**Schizosaccharomyces pombe gas1 (1,3-beta-glucanosyltransferase gas1) [Q9P378]**

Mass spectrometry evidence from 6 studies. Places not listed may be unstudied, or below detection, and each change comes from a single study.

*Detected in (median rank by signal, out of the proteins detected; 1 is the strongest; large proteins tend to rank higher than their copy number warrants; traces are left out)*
- cultured cells; #660 of 1800 (4 studies, 200 to 760)

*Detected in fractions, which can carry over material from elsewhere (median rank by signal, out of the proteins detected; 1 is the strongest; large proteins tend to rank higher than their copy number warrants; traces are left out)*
- cultured cells, culture medium; #27 of 2800 (1 study)

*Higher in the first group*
- thiamine (3 h, slp1 repression) vs no thiamine (3 h) — fission yeast p41-nmt1:slp1 cells grown in EMM — 2.4-fold (n=4)
- thiamine (4 h, slp1 repression) vs 0 h — fission yeast p41-nmt1:slp1 cells grown in EMM — 3-fold (n=4)
- thiamine (5 h, slp1 repression) vs 0 h — fission yeast p41-nmt1:slp1 cells grown in EMM — 3.4-fold (n=4)
- thiamine (6 h, slp1 repression) vs 0 h — fission yeast p41-nmt1:slp1 cells grown in EMM — 3.1-fold (n=4)
- phosphate starvation for 12 h vs phosphate-replete medium — culture medium of Schizosaccharomyces pombe cells grown in defined synthetic medium for 12 h — 1.9-fold (n=3)

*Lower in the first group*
- phosphate-free medium for 24 h vs before starvation — Schizosaccharomyces pombe whole-cell lysates — 2.2-fold